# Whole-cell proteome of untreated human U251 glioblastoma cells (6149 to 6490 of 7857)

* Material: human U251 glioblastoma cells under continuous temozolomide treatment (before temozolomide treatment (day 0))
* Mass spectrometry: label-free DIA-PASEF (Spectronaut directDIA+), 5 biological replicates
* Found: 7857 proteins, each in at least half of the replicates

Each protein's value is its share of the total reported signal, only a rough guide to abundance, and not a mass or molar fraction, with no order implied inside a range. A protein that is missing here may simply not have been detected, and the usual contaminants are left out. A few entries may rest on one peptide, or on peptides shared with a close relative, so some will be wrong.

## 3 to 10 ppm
* ABHD14B [Q96IU4]
* ABL1 [P00519]
* ABRAXAS1 [Q6UWZ7]
* ACOX3 [O15254]
* ACTMAP [Q5BKX5]
* ADCY3 [O60266]
* ADCY9 [O60503]
* AGTPBP1 [Q9UPW5]
* AGTRAP [Q6RW13]
* ALDH1L2 [Q3SY69]
* ALG12 [Q9BV10]
* ALKBH1 [Q13686]
* ANAPC4 [Q9UJX5]
* APPBP2 [Q92624]
* ARHGAP10 [A1A4S6]
* ARHGEF28 [Q8N1W1]
* ARMCX4 [Q5H9R4]
* ARMH3 [Q5T2E6]
* ASXL1 [Q8IXJ9]
* ATF7 [P17544]
* ATG4A [Q8WYN0]
* B3GLCT [Q6Y288]
* BACE2 [Q9Y5Z0]
* BAG1 [Q99933]
* BANP [Q8N9N5]
* BAP1 [Q92560]
* BARD1 [Q99728]
* BBS2 [Q9BXC9]
* BIN3 [Q9NQY0]
* BLTP2 [Q14667]
* BRMS1 [Q9HCU9]
* BTBD9 [Q96Q07]
* C1GALT1C1 [Q96EU7]
* C1orf226 [A1L170]
* CAMK4 [Q16566]
* CAMKMT [Q7Z624]
* CAMLG [P49069]
* CARD19 [Q96LW7]
* CCDC102A [Q96A19]
* CCDC28A [Q8IWP9]
* CCDC71L [Q8N9Z2]
* CCN2 [P29279]
* CD276 [Q5ZPR3]
* CDC25C [P30307]
* CDK10 [Q15131]
* CENPI [Q92674]
* CENPS [Q8N2Z9]
* CEP89 [Q96ST8]
* CHCHD1 [Q96BP2]
* CHP1 [Q99653]
* CLCN3 [P51790]
* CLGN [O14967]
* CNNM3 [Q8NE01]
* COG3 [Q96JB2]
* COL9A1 [P20849]
* CREBBP [Q92793]
* CRELD1 [Q96HD1]
* CRTC2 [Q53ET0]
* CTC1 [Q2NKJ3]
* CXXC1 [Q9P0U4]
* CYSTM1 [Q9H1C7]
* CYTH1 [Q15438]
* DAB2 [P98082]
* DDHD1 [Q8NEL9]
* DENND4A [Q7Z401]
* DGAT1 [O75907]
* DGKA [P23743]
* DGKH [Q86XP1]
* DGLUCY [Q7Z3D6]
* DHRSX [Q8N5I4]
* DIS3L [Q8TF46]
* DKK1 [O94907]
* DNAJB2 [P25686]
* DNAJC14 [Q6Y2X3]
* DOCK6 [Q96HP0]
* DPF3 [Q92784]
* DUS1L [Q6P1R4]
* DVL1/DVL1P1 [O14640]
* E4F1 [Q66K89]
* EHBP1 [Q8NDI1]
* EI24 [O14681]
* EIF2AK3 [Q9NZJ5]
* EIF2D [P41214]
* ELL3 [Q9HB65]
* ELP5 [Q8TE02]
* ENPP4 [Q9Y6X5]
* ETNK1 [Q9HBU6]
* FAAP100 [Q0VG06]
* FAM111A [Q96PZ2]
* FAM234A [Q9H0X4]
* FAM241B [Q96D05]
* FAM89B [Q8N5H3]
* FANCG [O15287]
* FBXL17 [Q9UF56]
* FBXO7 [Q9Y3I1]
* FBXW5 [Q969U6]
* FER [P16591]
* FGD1 [P98174]
* FGF13 [Q92913]
* FGFR1OP2 [Q9NVK5]
* FHIP2A [Q5W0V3]
* FIBCD1 [Q8N539]
* FIGNL1 [Q6PIW4]
* FIRRM [Q9NSG2]
* FKBPL [Q9UIM3]
* FLCN [Q8NFG4]
* FLVCR1 [Q9Y5Y0]
* FMNL3 [Q8IVF7]
* FNBP4 [Q8N3X1]
* FOSL2 [P15408]
* FOXC1 [Q12948]
* FOXJ2 [Q9P0K8]
* FZD6 [O60353]
* GAB1 [Q13480]
* GIGYF1 [O75420]
* GPBP1 [Q86WP2]
* GPBP1L1 [Q9HC44]
* GPR107 [Q5VW38]
* GPRIN1 [Q7Z2K8]
* GTF2H5 [Q6ZYL4]
* H1-6 [P22492]
* HAUS2 [Q9NVX0]
* HDAC4 [P56524]
* HECW1 [Q76N89]
* HMGCR [P04035]
* HMGN5 [P82970]
* HOMER1 [Q86YM7]
* HPSE [Q9Y251]
* HSP90AB2P [Q58FF8]
* ICE2 [Q659A1]
* IFNGR1 [P15260]
* IFRD2 [Q12894]
* IFT70A [Q86WT1]
* IL6ST [P40189]
* ING1 [Q9UK53]
* INIP [Q9NRY2]
* INPP1 [P49441]
* IQSEC2 [Q5JU85]
* ITPKC [Q96DU7]
* ITPRIP [Q8IWB1]
* JADE1 [Q6IE81]
* KANSL1 [Q7Z3B3]
* KAZN [Q674X7]
* KCTD2 [Q14681]
* KCTD3 [Q9Y597]
* KHNYN [O15037]
* KIF21B [O75037]
* KIF7 [Q2M1P5]
* KIFAP3 [Q92845]
* KLF13 [Q9Y2Y9]
* KLHDC7A [Q5VTJ3]
* KLHL5 [Q96PQ7]
* KLHL7 [Q8IXQ5]
* KSR1 [Q8IVT5]
* LENG1 [Q96BZ8]
* LOXL2 [Q9Y4K0]
* MANEAL [Q5VSG8]
* MAPK7 [Q13164]
* MATK [P42679]
* MCUR1 [Q96AQ8]
* MDFIC [Q9P1T7]
* MED14 [O60244]
* MED7 [O43513]
* METTL15 [A6NJ78]
* METTL18 [O95568]
* MEX3D [Q86XN8]
* MGAT4B [Q9UQ53]
* MGME1 [Q9BQP7]
* MICU2 [Q8IYU8]
* MIGA1 [Q8NAN2]
* MINK1 [Q8N4C8]
* MIS12 [Q9H081]
* MMAB [Q96EY8]
* MND1 [Q9BWT6]
* MPV17 [P39210]
* MRM1 [Q6IN84]
* MRM3 [Q9HC36]
* MRPL32 [Q9BYC8]
* MRPL57 [Q9BQC6]
* MRPS14 [O60783]
* MT-CYB [P00156]
* MT-ND3 [P03897]
* MTMR14 [Q8NCE2]
* MTNAP1 [Q9BSJ5]
* MYO5B [Q9ULV0]
* NAB1 [Q13506]
* NCOA6 [Q14686]
* NEK7 [Q8TDX7]
* NFKBIA [P25963]
* NGLY1 [Q96IV0]
* NKIRAS2 [Q9NYR9]
* NLGN4X/NLGN4Y [Q8N0W4]
* NOCT [Q9UK39]
* NOPCHAP1 [Q8N5I9]
* NRBP1 [Q9UHY1]
* NSUN4 [Q96CB9]
* NTHL1 [P78549]
* NUDT8 [Q8WV74]
* OSBPL10 [Q9BXB5]
* OSBPL5 [Q9H0X9]
* OTUD5 [Q96G74]
* OTULINL [Q9NUU6]
* PABIR1 [Q96E09]
* PALM [O75781]
* PBLD [P30039]
* PCDHGB5/PCDHGB2/PCDHGB1 [Q9Y5G0]
* PCMTD2 [Q9NV79]
* PEX1 [O43933]
* PHF21A [Q96BD5]
* PHKA2 [P46019]
* PINX1 [Q96BK5]
* PIP4K2C [Q8TBX8]
* PISD [Q9UG56]
* PLEKHG2 [Q9H7P9]
* PLEKHM2 [Q8IWE5]
* PLXNA2 [O75051]
* PMF1 [Q6P1K2]
* PNPLA2 [Q96AD5]
* POP7 [O75817]
* PPCDC [Q96CD2]
* PPM1E [Q8WY54]
* PPP1R9A [Q9ULJ8]
* PPP3CC [P48454]
* PRKAG2 [Q9UGJ0]
* PRKCH/PRKCE [P24723]
* PRMT6 [Q96LA8]
* PRPF18 [Q99633]
* PTPRS [Q13332]
* PYROXD1 [Q8WU10]
* PYROXD2 [Q8N2H3]
* RAB3IP [Q96QF0]
* RAB6B [Q9NRW1]
* RAD51C [O43502]
* RAD54L2 [Q9Y4B4]
* RADIL [Q96JH8]
* RANGRF [Q9HD47]
* RASSF4 [Q9H2L5]
* RCE1 [Q9Y256]
* REL [Q04864]
* RFK [Q969G6]
* RFX1 [P22670]
* RGL2 [O15211]
* RHBDD2 [Q6NTF9]
* RIOK3 [O14730]
* RLF [Q13129]
* RNF139 [Q8WU17]
* RNF216 [Q9NWF9]
* RNF41 [Q9H4P4]
* ROBO1 [Q9Y6N7]
* RPAIN [Q86UA6]
* RRAS [P10301]
* RXFP4 [Q8TDU9]
* SAPCD2 [Q86UD0]
* SDF2 [Q99470]
* SEMA4B [Q9NPR2]
* SENP5 [Q96HI0]
* SETD1A [O15047]
* SETDB1 [Q15047]
* SKIL [P12757]
* SLC18B1 [Q6NT16]
* SLC25A32 [Q9H2D1]
* SLC25A35 [Q3KQZ1]
* SLC39A1 [Q9NY26]
* SLC44A2 [Q8IWA5]
* SLC7A6 [Q92536]
* SLC9A7 [Q96T83]
* SMAD1 [Q15797]
* SMARCAL1 [Q9NZC9]
* SMIM10L1 [P0DMW3]
* SMIM26 [A0A096LP01]
* SNRPGP15/SNRPG [A8MWD9]
* SORBS1 [Q9BX66]
* SPATS2 [Q86XZ4]
* SPOP [O43791]
* SPTBN4 [Q9H254]
* SPTY2D1 [Q68D10]
* ST6GALNAC4 [Q9H4F1]
* STING1 [Q86WV6]
* STK11IP [Q8N1F8]
* STON1 [Q9Y6Q2]
* STRADA [Q7RTN6]
* SUFU [Q9UMX1]
* SUMF1 [Q8NBK3]
* SUOX [P51687]
* SYDE1 [Q6ZW31]
* TACC2 [O95359]
* TAF9 [Q16594]
* TAX1BP1 [Q86VP1]
* TBC1D2 [Q9BYX2]
* TBC1D2B [Q9UPU7]
* TBC1D7 [Q9P0N9]
* TCEAL4 [Q96EI5]
* TECPR2 [O15040]
* TENM2 [Q9NT68]
* TENT2 [Q6PIY7]
* TIMM29 [Q9BSF4]
* TIMMDC1 [Q9NPL8]
* TLCD3A [Q8TBR7]
* TMEM168 [Q9H0V1]
* TMEM243 [Q9BU79]
* TMSB15A/TMSB15B/TMSB15C [P0CG34]
* TNRC6B [Q9UPQ9]
* TOM1L1 [O75674]
* TOMM7 [Q9P0U1]
* TRAPPC2/TRAPPC2B [P0DI81]
* TRIM38 [O00635]
* TRIP12 [Q14669]
* TRMT10A [Q8TBZ6]
* TTC7A [Q9ULT0]
* TTLL5 [Q6EMB2]
* TULP3 [O75386]
* TUSC3 [Q13454]
* TUT7 [Q5VYS8]
* TVP23C/TVP23B [Q96ET8]
* TXNL4A [P83876]
* UBA7 [P41226]
* UBE2J1 [Q9Y385]
* URGCP [Q8TCY9]
* UXT [Q9UBK9]
* VAT1L [Q9HCJ6]
* VEZT [Q9HBM0]
* VPS37C [A5D8V6]
* WDFY3 [Q8IZQ1]
* WDR7 [Q9Y4E6]
* WDR73 [Q6P4I2]
* WDR83 [Q9BRX9]
* WWOX [Q9NZC7]
* YIPF1 [Q9Y548]
* ZBTB11 [O95625]
* ZBTB2 [Q8N680]
* ZCCHC3 [Q9NUD5]
* ZDHHC6 [Q9H6R6]
* ZFC3H1 [O60293]
* ZHX3 [Q9H4I2]
* ZKSCAN8 [Q15776]
* ZNF131 [P52739]
* ZNF24 [P17028]
* ZNF319 [Q9P2F9]
* ZNF592 [Q92610]
* ZNF787 [Q6DD87]
* ZNF865 [P0CJ78]
* ZRANB3 [Q5FWF4]